Ifnar1 (Interferon alpha/beta receptor 1), Mus musculus [P33896]

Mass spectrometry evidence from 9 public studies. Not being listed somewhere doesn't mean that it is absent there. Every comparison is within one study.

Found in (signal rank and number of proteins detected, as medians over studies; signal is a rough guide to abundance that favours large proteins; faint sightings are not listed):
• hepatoma cells | rank 5500 of 8600 (1 study)

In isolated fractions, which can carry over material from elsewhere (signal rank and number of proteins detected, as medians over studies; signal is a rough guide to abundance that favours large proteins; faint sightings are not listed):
• B16-F1 cells, extracellular vesicles | rank 350 of 1500 (1 study)
• B16-F1R2 cells, extracellular vesicles | rank 420 of 1500 (1 study)

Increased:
• CD3/CD28 stimulation for 48 h vs not stimulated, Foxk1 knockout [CD8+ T cells from wild-type mice]: 3.6× (n=4)
• IgE and IL-4 vs untreated [cultured primary mouse mast cells]: quantified only in IgE + IL-4 (n=4)
• IL-4 and IL-33 vs untreated [cultured primary mouse mast cells]: quantified only in IL-4 + IL-33 (n=4)
• IgE, IL-4 and IL-33 vs untreated [cultured primary mouse mast cells]: quantified only in IgE + IL-4 + IL-33 (n=4)
• IFN-γ activation vs resting [phagosomes isolated from RAW264.7 mouse macrophages]: quantified only in IFN-γ (n=3)

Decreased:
• CD3/CD28 activation for 24 h vs non-stimulated, empty vector [primary CD4+ T cells from mice transduced with an empty vector]: 1.9× (n=4)
• day 3 vs day 0 of reprogramming, CYLD-deficient [mouse embryonic fibroblasts and early iPSC colonies during reprogramming with Yamanaka factors]: 2.4× (n=3)

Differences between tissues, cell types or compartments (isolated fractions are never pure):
• MoVes vs small EVs [extracellular vesicles from mouse 4T1 breast cancer cells]: 1.9× higher (n=3)
• MoVes vs large EVs [extracellular vesicles from mouse 4T1 breast cancer cells]: 6.1× higher (n=3)

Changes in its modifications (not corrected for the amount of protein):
• Y576 phosphotyrosine (P33896): Fgfr2 lacking exon 18 vs full-length Fgfr2 [mouse NMuMG mammary epithelial cells stably expressing the indicated construct]: 1.6× lower (n=3)